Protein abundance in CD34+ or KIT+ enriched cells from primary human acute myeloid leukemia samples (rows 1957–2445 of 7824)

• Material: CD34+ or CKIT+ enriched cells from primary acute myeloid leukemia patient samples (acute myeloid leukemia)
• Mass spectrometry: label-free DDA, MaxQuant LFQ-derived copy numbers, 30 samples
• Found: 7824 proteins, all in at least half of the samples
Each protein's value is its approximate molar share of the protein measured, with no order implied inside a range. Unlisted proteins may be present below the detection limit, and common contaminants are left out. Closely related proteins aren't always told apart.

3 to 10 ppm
AASDHPPT; ABCF1; ABRAXAS2; ACAP1; ACAP2; ACBD3; ACO1; ACTL6B; ACYP2; ADD3; ADO; ADPGK.
AGA; AGPAT5; AGTRAP; ALDH1B1; AMPD2; AP1G1; AP3B1; AP3D1; APOBEC3C; APOOL; ARHGAP15; ARHGAP17.
ARHGEF7; ARL2BP; ARMC10; ASF1A; ASMTL; ATAD3C; ATP13A1; ATXN2L; BABAM1; BABAM2; BCKDHB; BCL7C.
BLOC1S1; BLOC1S3; BOP1; BORCS5; BRCC3; BROX; BTK; BYSL; C11orf68; C11orf98; C8orf82; CARD19.
CARS2; CASP8; CCDC43; CCDC47; CCDC93; CD2AP; CD2BP2; CD38; CD82; CDC40; CDIPT; CDK1.
CDK2; CDK2AP1; CDS2; CFAP20; CFDP1; CHAMP1; CHD1L; CHERP; CHMP5; CHTOP; CIAO1; CNN3.
COMMD4; COMMD5; COMMD6; COPS6; COPS8; COQ7; COQ8A; CPSF3; CRYL1; CSNK2A2; CSTF1; CTBS.
CUL4A; CUTC; CYFIP1; DBT; DCAF7; DCTN6; DDX27; DDX50; DEF6; DIMT1; DIS3; DMAC2L.
DMAP1; DNAJA3; DNAJB6; DOCK8; DOK3; DPYD; DPYSL3; ECPAS; EEFSEC; EIF2AK2; EIF4EBP1; EIF5B.
ELF1; EMC2; EMP3; EPB41; EPDR1; ETV6; EVL; EXOC4; EXOSC2; EXOSC3; FAF1; FAF2.
FAM114A2; FCER1G; FDFT1; FES; FGD3; FHIT; FHL1; FIP1L1; FLI1; FLYWCH2; FNTA; FTO.
FXR1; GAA; GABARAPL2; GADD45GIP1; GALNT2; GATAD2A; GCDH; GCLC; GHITM; GID8; GIMAP1; GLUL.
GMPPB; GNAI3; GNL3; GNPDA1; GPD1L; GRWD1; GTF2B; GTF2F1; GUK1; HDAC2; HDDC3; HDHD3.
HGH1; HIP1; HLA-DPA1; HPF1; HS1BP3; IDE; IFT25; IGBP1; IGLC2/IGLC3; IK; IKZF1; IMP3.
IPO7; IRF2BP1; ITGB1; JAGN1; KLC1; KPNA2; KPNA4; KRR1; KTN1; LACTB; LARP1; LARP7.
LEMD2; LGALS3BP; LHPP; LIMD2; LIMS1; LNPK; LPCAT3; LRPAP1; LRRC40; LRRC57; LSM1; LSM12.
LSM14A; LTC4S; LXN; LYN; LYRM7; LYSMD2; MAFG; MAGT1; MAIP1; MAPKAPK3; MAVS; MBD2.
MBD3; MCMBP; MECP2; MEPCE; MFAP1; MFSD10; MGMT; MIS12; MPDU1; MPI; MRPL14; MRPL15.
MRPL19; MRPL22; MRPL34; MRPL38; MRPL39; MRPL40; MRPL45; MRPL46; MRPL47; MRPL54; MRPL55; MRPL58.
MRPS10; MRPS16; MRPS17; MRPS18A; MRPS25; MRPS26; MRPS31; MRPS35; MRPS5; MRPS9; MRRF; MSRA.
MSRB3; MT-ATP6; MTFP1; MTX2; MYBBP1A; NAAA; NADK2; NBN; NCBP1; NCK1; NCKAP1L; NCLN.
NCOA5; NCSTN; NDRG1; NDUFB2; NEK9; NELFB; NELFCD; NELFE; NFE2; NFKB1; NIBAN1; NIF3L1.
NIPSNAP3B; NMI; NMNAT1; NOMO1; NT5C2; NUCB1; NUDT16L1; NUDT2; NUP107; NUP133; NUP155; NUP205.
NUP35; NUP85; NUP88; NUP98; OARD1; OCIAD2; OGFR; OSBP; P4HA1; PABPC4; PAF1; PAIP2.
PAPOLA; PARN; PCBD2; PCCA; PDE12; PDIA5; PDXK; PEA15; PECAM1; PES1; PGK2; PGP.
PHF6; PHPT1; PIGS; PIGT; PIK3AP1; PITPNA; PKN1; PLCB2; PLCG2; PLEKHO2; PLGRKT; PMM2.
PNKP; PNPT1; POGLUT1; POLD1; POLD2; POLDIP2; POLE3; POLR1C; POLR1D; POLR1F; POLR2B; POLR2G.
POLR2I; POLR2J; PPCDC; PPIE; PPIL4; PPP1CB; PPP1CC; PPP1R18; PPP1R2; PPP2R2A; PPP3CA; PPP3CB.
PPP4R2; PPP6C; PPP6R1; PREB; PRKCB; PRRC1; PSMB5; PSMG1; PSMG2; PSTPIP2; PTGR3; PTRH2.
RAB13; RAB34; RAB44; RAB8B; RAC1; RALB; RANBP2; RANBP3; RAP2A; RASAL3; RASGRP2; RBM10.
RBM22; RBM26; RBM42; REEP5; RER1; REXO2; RFC5; RGS10; RHEB; RIC8A; RIDA; RNF126.
RNMT; RP2; RPAP3; RPRD1A; RTF1; SAR1B; SBDS; SCARB2; SCRN2; SDF2L1; SDR39U1; SEC23B.
SEC23IP; SEC24C; SEC62; SEH1L; SERPINB9; SH3GL1; SH3GLB2; SHMT1; SIN3A; SLC25A13; SLC25A4; SLC3A2.
SLK; SMARCC1; SMC2; SMCHD1; SMIM20; SON; SP100; SPART; SPG21; SPRYD4; SPTLC2; SRPRA.
SRRM2; STAG2; STAMBP; STIM1; STX12; STX4; SUPT5H; SYMPK; SYNE3; SYNJ2BP; TAOK3; TATDN1.
TBC1D15; TBC1D5; TBL1X; TBL1XR1; TBL2; TBL3; TERF2; TEX10; TFG; THEM6; THOC1; THOC7.
THOP1; TIAL1; TIMM50; TM9SF3; TMA16; TMED1; TMEM11; TMEM192; TMEM30A; TMEM33; TMEM65; TMEM97.
TOLLIP; TOM1; TOR1A; TP53BP1; TPPP3; TPRKB; TRAF3IP3; TRAPPC1; TRAPPC2L; TRAPPC4; TRIM22; TSG101.
TSTD1; TWF1; TXNRD2; TYROBP; UBE2G1; UBE2G2; UBE2R2; UBFD1; UBR7; UBXN7; UNC45A; USP10.
USP15; VAMP7; VAV1; VKORC1; VKORC1L1; VMA21; VPS28; VPS36; WASH3P; WASHC3; WBP11; WDFY1.
WTAP; XPO7; XPOT; XRCC1; YES1; ZFR; ZMPSTE24; ZNF326; ZPR1.